DKFZp434N1710, RING-type E3 ubiquitin transferase, Homo sapiens

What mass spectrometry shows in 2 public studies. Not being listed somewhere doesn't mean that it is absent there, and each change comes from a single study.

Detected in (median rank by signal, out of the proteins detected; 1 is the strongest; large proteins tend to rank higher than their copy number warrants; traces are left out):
MAST109 cells — #2900 of 8700 (1 study)
KCNR cells — #3000 of 8700 (1 study)
Mast97 cells — #3300 of 8700 (1 study)
T24 cells — #3900 of 5700 (1 study)